Title: Proteins of lipid droplets isolated from Arabidopsis thaliana leaves

Lipid droplets were purified from Arabidopsis leaves by grinding the tissue in sucrose buffer and floating the droplets through two rounds of ultracentrifugation. The leaves came from plants mounting a hypersensitive defence response to Pseudomonas syringae pv. tomato DC3000 carrying avrRpm1, or from senescent plants. Lipid droplets store neutral lipids and carry coat and enzyme proteins that make oxylipins and other fatty acid derivatives.

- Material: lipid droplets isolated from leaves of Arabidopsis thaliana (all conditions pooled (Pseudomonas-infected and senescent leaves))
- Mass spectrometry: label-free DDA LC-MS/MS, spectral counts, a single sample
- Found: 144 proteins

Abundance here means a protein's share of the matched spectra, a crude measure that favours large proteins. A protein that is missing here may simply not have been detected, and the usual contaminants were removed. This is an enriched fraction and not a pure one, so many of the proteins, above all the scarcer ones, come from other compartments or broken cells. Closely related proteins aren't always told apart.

PXG3 (Probable peroxygenase 3): 7.4%, usual location: microsome membrane and plastid; PUX10 (Plant UBX domain-containing protein 10): 4.4%; AVP1 (Pyrophosphate-energized vacuolar membrane proton pump 1): 2.2%, usual location: vacuole and endosome membrane; VHA-a3 (V-type proton ATPase subunit a3): 1.9%, usual location: vacuole; ABCG36 (ABC transporter G family member 36): 1.9%, usual location: cell membrane and Golgi; FLOT1 (Flotillin-like protein 1): 1.6%, usual location: cell membrane and membrane; AHA1 (ATPase 1, plasma membrane-type): 1.2%, usual location: cell membrane; BIP2 (Heat shock 70 kDa protein BIP2): 1.2%, usual location: endoplasmic reticulum and nucleus; DOX1 (Alpha-dioxygenase 1): 1.2%, usual location: lipid droplet; RPN2 (Dolichyl-diphosphooligosaccharide--protein glycosyltransferase subunit 2): 1.1%, usual location: endoplasmic reticulum; HIR3 (Hypersensitive-induced response protein 3): 1.1%, usual location: cell membrane; RPL40A (Ubiquitin-ribosomal protein eL40z fusion protein): 1.1%, usual location: cytoplasm and nucleus; VHA-B3 (V-type proton ATPase subunit B3): 1.1%, usual location: vacuole; At1g67360 (REF/SRPP-like protein At1g67360): 0.97%; petA (Cytochrome f): 0.97%, usual location: plastid and chloroplast; GPAT4 (Glycerol-3-phosphate 2-O-acyltransferase 4): 0.97%, usual location: membrane; PIP2-1 (Aquaporin PIP2-1): 0.97%, usual location: cell membrane; JAL23 (Jacalin-related lectin 23): 0.89%; ABCG40 (ABC transporter G family member 40): 0.89%, usual location: cell membrane; TOC75-3 (Protein TOC75-3, chloroplastic): 0.8%, usual location: plastid and chloroplast; LHCB1.1 (Chlorophyll a-b binding protein 2, chloroplastic): 0.8%, usual location: plastid and chloroplast.
LHCB5 (Chlorophyll a-b binding protein CP26, chloroplastic): 0.8%, usual location: plastid and chloroplast; psbB (Photosystem II CP47 reaction center protein): 0.71%, usual location: plastid and chloroplast; At3g02880 (Probable inactive receptor kinase At3g02880): 0.71%, usual location: membrane; A1 (Elongation factor 1-alpha 1): 0.71%, usual location: cytoplasm; TUFA (Elongation factor Tu, chloroplastic): 0.71%, usual location: plastid and chloroplast; AT9943_LOCUS18901 (ER membrane protein complex subunit 1): 0.62%; PIP1-5 (Probable aquaporin PIP1-5): 0.62%, usual location: cell membrane; PAP6 (Plastid-lipid-associated protein 6, chloroplastic): 0.62%, usual location: plastid and chloroplast; LHCB4.2 (Chlorophyll a-b binding protein CP29.2, chloroplastic): 0.62%, usual location: plastid and chloroplast; psaD1 (Photosystem I reaction center subunit II-1, chloroplastic): 0.62%, usual location: plastid and chloroplast; VHA-A (V-type proton ATPase catalytic subunit A): 0.62%, usual location: vacuole; HIR4 (Hypersensitive-induced response protein 4): 0.62%, usual location: cell membrane; GAPA1 (Glyceraldehyde-3-phosphate dehydrogenase GAPA1, chloroplastic): 0.62%, usual location: plastid and chloroplast; HIR2 (Hypersensitive-induced response protein 2): 0.62%, usual location: cell membrane; FLOT2 (Flotillin-like protein 2): 0.62%, usual location: cell membrane and membrane; GAPC2 (Glyceraldehyde-3-phosphate dehydrogenase GAPC2, cytosolic): 0.62%, usual location: cytoplasm and nucleus; OST48 (Dolichyl-diphosphooligosaccharide--protein glycosyltransferase 48 kDa subunit): 0.62%, usual location: endoplasmic reticulum; psbC (Photosystem II CP43 reaction center protein): 0.62%, usual location: plastid and chloroplast; PIP1-1 (Aquaporin PIP1-1): 0.53%, usual location: cell membrane; VDAC3 (Mitochondrial outer membrane protein porin 3): 0.53%, usual location: cell membrane and mitochondrion; PIP2-6 (Probable aquaporin PIP2-6): 0.53%, usual location: cell membrane.
PSAF (Photosystem I reaction center subunit III, chloroplastic): 0.53%, usual location: plastid and chloroplast; AN1_LOCUS1714 (Chlorophyll a-b binding protein, chloroplastic): 0.53%; PSBS (Photosystem II 22 kDa protein, chloroplastic): 0.53%, usual location: plastid and chloroplast; At1g73920 (Partial AB-hydrolase lipase domain-containing protein): 0.53%; OSCA3.1 (Hyperosmolality-gated Ca2+ permeable channel 3.1): 0.53%, usual location: membrane; JAL35 (Jacalin-related lectin 35): 0.53%; HSP70-18 (Heat shock 70 kDa protein 18): 0.53%; CNX1 (Calnexin homolog 1): 0.53%, usual location: endoplasmic reticulum; psbA (Photosystem II protein D1): 0.53%, usual location: plastid and chloroplast; TIC55 (Protein TIC 55, chloroplastic): 0.53%, usual location: plastid and chloroplast; At4g13160 (At4g13160): 0.53%; AAC1 (ADP,ATP carrier protein 1, mitochondrial): 0.53%, usual location: mitochondrion; psbE (Cytochrome b559 subunit alpha): 0.44%, usual location: plastid and chloroplast; VHA-D (V-type proton ATPase subunit D): 0.44%, usual location: vacuole; RBCS-1A (Ribulose bisphosphate carboxylase small subunit 1A, chloroplastic): 0.44%, usual location: plastid and chloroplast; A0A5S9YFT2 (K-stimulated pyrophosphate-energized sodium pump protein): 0.44%; TPT (Triose phosphate/phosphate translocator TPT, chloroplastic): 0.44%, usual location: plastid and chloroplast; SYT1 (Synaptotagmin-1): 0.44%, usual location: cell membrane and endosome membrane; At3g05500 (REF/SRPP-like protein At3g05500): 0.44%; GLO2 (Glycolate oxidase 2): 0.44%, usual location: peroxisome; atpA (ATP synthase subunit alpha, chloroplastic): 0.44%, usual location: plastid and chloroplast.
RD21A (Cysteine proteinase RD21A): 0.44%, usual location: vacuole and Golgi; HIR1 (Hypersensitive-induced response protein 1): 0.44%, usual location: cell membrane; AN1_LOCUS7394 ((thale cress) hypothetical protein): 0.44%; At2g44640 (Expressed protein): 0.44%; SYP121 (Syntaxin-121): 0.44%, usual location: cell membrane and Golgi; TMN3 (Transmembrane 9 superfamily member 3): 0.35%, usual location: endosome membrane and Golgi; EIF4A1 (Eukaryotic initiation factor 4A-1): 0.35%, usual location: cytoplasm; At1g54780 (UPF0603 protein At1g54780, chloroplastic): 0.35%, usual location: plastid and chloroplast; LHCB4.1 (Chlorophyll a-b binding protein CP29.1, chloroplastic): 0.35%, usual location: plastid and chloroplast; PIP2-2 (Aquaporin PIP2-2): 0.35%, usual location: cell membrane; At1g65820 (Glutathione S-transferase 3, mitochondrial): 0.35%; CYP71A12 (Cytochrome P450 71A12): 0.35%, usual location: membrane; TOM40-1 (Mitochondrial import receptor subunit TOM40-1): 0.35%, usual location: mitochondrion; PIP2-7 (Aquaporin PIP2-7): 0.35%, usual location: cell membrane; CAD8 (Cinnamyl alcohol dehydrogenase 8): 0.35%; PVA11 (Vesicle-associated protein 1-1): 0.35%, usual location: endoplasmic reticulum and protein storage vacuole membrane; SCAMP3 (Secretory carrier-associated membrane protein 3): 0.35%, usual location: cell membrane and cytoplasmic vesicle; PSAL (Photosystem I reaction center subunit XI, chloroplastic): 0.35%, usual location: plastid and chloroplast; PIP1-2 (Aquaporin PIP1-2): 0.35%, usual location: cell membrane; psbD (Photosystem II D2 protein): 0.35%, usual location: plastid and chloroplast; OEP6 (At3g63160): 0.35%.
OST1B (Dolichyl-diphosphooligosaccharide--protein glycosyltransferase subunit 1B): 0.35%, usual location: endoplasmic reticulum; ACA2 (Calcium-transporting ATPase 2, plasma membrane-type): 0.35%, usual location: endoplasmic reticulum; PTAC16 (Protein PLASTID TRANSCRIPTIONALLY ACTIVE 16, chloroplastic): 0.35%, usual location: plastid and chloroplast; psaB (Photosystem I P700 chlorophyll a apoprotein A2): 0.35%, usual location: plastid and chloroplast; GAPB (Glyceraldehyde-3-phosphate dehydrogenase GAPB, chloroplastic): 0.35%, usual location: plastid and chloroplast; At3g47520 (Malate dehydrogenase, chloroplastic): 0.35%, usual location: plastid and chloroplast; CYP71B6 (Cytochrome P450 71B6): 0.35%, usual location: membrane; FTSH2 (ATP-dependent zinc metalloprotease FTSH 2, chloroplastic): 0.35%, usual location: plastid and chloroplast; At3g18430 ((thale cress) hypothetical protein): 0.35%; LOX2 (Lipoxygenase 2, chloroplastic): 0.35%, usual location: plastid and chloroplast; psaA (Photosystem I P700 chlorophyll a apoprotein A1): 0.35%, usual location: plastid and chloroplast; PSBO1 (Oxygen-evolving enhancer protein 1-1, chloroplastic): 0.35%, usual location: plastid and chloroplast; ALDH3F1 (Aldehyde dehydrogenase family 3 member F1): 0.35%; HPCA1 (Leucine-rich repeat receptor protein kinase HPCA1): 0.35%, usual location: cell membrane; NCL (Sodium/calcium exchanger NCL): 0.35%, usual location: cell membrane and vacuole; ACT8 (Actin-8): 0.35%, usual location: cytoplasm and cytoskeleton; RPS3AA (Small ribosomal subunit protein eS1z): 0.35%, usual location: cytoplasm; VDAC2 (Mitochondrial outer membrane protein porin 2): 0.35%, usual location: mitochondrion; DIT2-1 (Dicarboxylate transporter 2.1, chloroplastic): 0.35%, usual location: plastid and chloroplast; F15H11.2 (At1g70770): 0.35%; C24_LOCUS8074 (Transmembrane protein): 0.35%.
ACA11 (Putative calcium-transporting ATPase 11, plasma membrane-type): 0.27%, usual location: membrane; RABD2C (Ras-related protein RABD2c): 0.27%, usual location: cell membrane and Golgi; PVA12 (Vesicle-associated protein 1-2): 0.27%, usual location: endoplasmic reticulum; RTNLB1 (Reticulon-like protein B1): 0.27%, usual location: endoplasmic reticulum and cell membrane; SYP122 (Syntaxin-122): 0.27%, usual location: membrane; GDPDL3 (Glycerophosphodiester phosphodiesterase GDPDL3): 0.27%, usual location: cell membrane; RPS25E (Small ribosomal subunit protein eS25w): 0.27%; CRK17 (Cysteine-rich receptor-like protein kinase 17): 0.27%, usual location: membrane; At1g10740 (Lipase-like C-terminal domain-containing protein): 0.27%; AT9943_LOCUS5403 (peptidylprolyl isomerase): 0.27%; T22J18.8 (T22J18.8 protein): 0.27%; BCB (Blue copper protein): 0.27%, usual location: cell membrane; CFIS2 (Pre-mRNA cleavage factor Im 25 kDa subunit 2): 0.27%, usual location: nucleus; AOC3 (Allene oxide cyclase 3, chloroplastic): 0.27%, usual location: plastid and chloroplast; STT3A (Dolichyl-diphosphooligosaccharide--protein glycosyltransferase subunit STT3A): 0.27%, usual location: endoplasmic reticulum; AIR12 (Auxin-induced in root cultures protein 12): 0.27%, usual location: cell membrane; CYP71B15 (Bifunctional dihydrocamalexate synthase/camalexin synthase): 0.27%, usual location: membrane; CYP73A5 (Trans-cinnamate 4-monooxygenase): 0.27%, usual location: membrane; HRD3A (ERAD-associated E3 ubiquitin-protein ligase component HRD3A): 0.27%, usual location: endoplasmic reticulum; At4g36750 (Probable NAD(P)H dehydrogenase (quinone) FQR1-like 2): 0.27%, usual location: cell membrane; GPAT8 (Probable glycerol-3-phosphate acyltransferase 8): 0.27%, usual location: membrane.
VDAC1 (Mitochondrial outer membrane protein porin 1): 0.27%, usual location: mitochondrion; At5g14120 ((thale cress) hypothetical protein): 0.27%; AXX17_At3g37940 (Nicalin): 0.27%; AT9943_LOCUS3214 ((thale cress) hypothetical protein): 0.27%; TUBA5 (Tubulin alpha-5 chain): 0.27%, usual location: cytoplasm and cytoskeleton; At1g53430 (Probable LRR receptor-like serine/threonine-protein kinase At1g53430): 0.27%, usual location: membrane; TMN12 (Transmembrane 9 superfamily member 12): 0.27%, usual location: endosome membrane and Golgi; ERD7 (Protein EARLY-RESPONSIVE TO DEHYDRATION 7, chloroplastic): 0.27%, usual location: plastid and chloroplast; PLGG1 (Plastidal glycolate/glycerate translocator 1, chloroplastic): 0.27%, usual location: plastid and chloroplast; atpB (ATP synthase subunit beta, chloroplastic): 0.27%, usual location: plastid and chloroplast; TUBB4 (Tubulin beta-4 chain): 0.27%, usual location: cytoplasm and cytoskeleton; BCA2 (Beta carbonic anhydrase 2, chloroplastic): 0.27%, usual location: plastid and chloroplast; ABCB27 (ABC transporter B family member 27): 0.27%, usual location: vacuole; CAT3 (Catalase-3): 0.27%, usual location: peroxisome; BSK1 (Serine/threonine-protein kinase BSK1): 0.27%, usual location: cell membrane; ATPC (ATP synthase subunit gamma, mitochondrial): 0.27%, usual location: mitochondrion; At1g75220 (Sugar transporter ERD6-like 6): 0.27%, usual location: membrane; SFP1 (Sugar transporter ERD6-like 17): 0.27%, usual location: membrane.

Known leaf lipid droplet proteins rank high: the caleosin-type peroxygenase PXG3 leads the list, and alpha-dioxygenase 1, GPAT4 and a REF/SRPP-like lipid droplet-associated protein also appear; the first three are tied to fatty acid modification, and the last is a droplet coat protein. Flotation preparations like this carry other membranes along, so vacuolar and plasma membrane pumps, aquaporins, ER glycosylation enzymes and thylakoid photosynthesis proteins are also prominent and should not be read as lipid droplet residents. Hypersensitive-induced response proteins and flotillins, which sit in membrane microdomains, are present as well. Values are each protein's share of the spectral counts in the sample, not absolute amounts.